Slc13a5, Na(+)/citrate cotransporter in Mus musculus [Q67BT3]

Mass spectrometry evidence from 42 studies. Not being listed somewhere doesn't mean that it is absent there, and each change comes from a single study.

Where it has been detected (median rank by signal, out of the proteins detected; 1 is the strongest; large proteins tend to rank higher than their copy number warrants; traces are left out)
* sperm	rank 1400 of 4200 (3 studies, 1400 to 2600)
* cortex	rank 2200 of 6700 (1 study)
* astrocytes	rank 2200 of 6200 (1 study)
* cerebellum	rank 3000 of 6900 (3 studies, 2000 to 3700)
* prefrontal cortex	rank 3100 of 6300 (2 studies, 2700 to 3600)
* hippocampus	rank 3300 of 6800 (3 studies, 2800 to 4700)
* forebrain	rank 3600 of 7600 (1 study)
* hypothalamus	rank 3700 of 6700 (4 studies, 2500 to 4700)
* brain	rank 3800 of 6900 (14 studies, middle half 3200 to 4100)
* thalamus	rank 4500 of 8800 (1 study)
* cerebral cortex	rank 4100 of 6600 (5 studies, 3000 to 4500)
* retina	rank 5000 of 7300 (1 study)
* striatum	rank 5200 of 7800 (3 studies, 3300 to 5900)

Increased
* 4 weeks vs 1 week of age, in brain of C57BL/6J mice: 2.8-fold (n=9)
* C26 tumour-bearing cachexia vs PBS control, both vehicle-treated, in liver of adult male CD2F1 mice: quantified only in cachexia vehicle (n=4)

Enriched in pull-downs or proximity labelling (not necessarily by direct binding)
* astrocyte TurboID endfoot pull-down vs tdTomato control pull-down, both PBS-injected, in streptavidin pull-downs of biotinylated proteins from isolated cortical blood vessels of adult mice with astrocyte-specific AAV expression: quantified only in TurboID PBS (n=3)